Title: 3-Hydroxy-2-ethylpropionic acid

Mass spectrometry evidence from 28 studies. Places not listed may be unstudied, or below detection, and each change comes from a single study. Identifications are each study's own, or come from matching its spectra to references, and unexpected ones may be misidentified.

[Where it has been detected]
blood plasma (Homo sapiens) — 11 studies
blood serum (Homo sapiens) — 3 studies
blood serum (Mus musculus) — 3 studies
blood plasma (Mus musculus) — 3 studies
skeletal muscle (Bos taurus) — 2 studies
urine (Homo sapiens) — 2 studies
right ventricle (Rattus norvegicus) — 2 studies
MDCK cells (Canis lupus familiaris) — 1 study
blood serum (Homo sapiens with Plasmodium falciparum) — 1 study
cerebrospinal fluid (Homo sapiens) — 1 study
lung (Mus musculus) — 1 study
blood plasma (Mus musculus with Plasmodium chabaudi) — 1 study
rumen fluid (Ovis aries) — 1 study
hippocampus (Rattus norvegicus) — 1 study
blood plasma (Rattus norvegicus) — 1 study

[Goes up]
db/db diabetic vs db/m control, both at daytime (ZT5) — EDTA blood plasma of 10-month-old male db/db mice vs EDTA blood plasma of 10-month-old male db/m mice — 2.9-fold (n=4)

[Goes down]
pasture-finished vs grain-finished — cooked pectoralis profundus muscle of Black Angus cattle — 2-fold (n=17)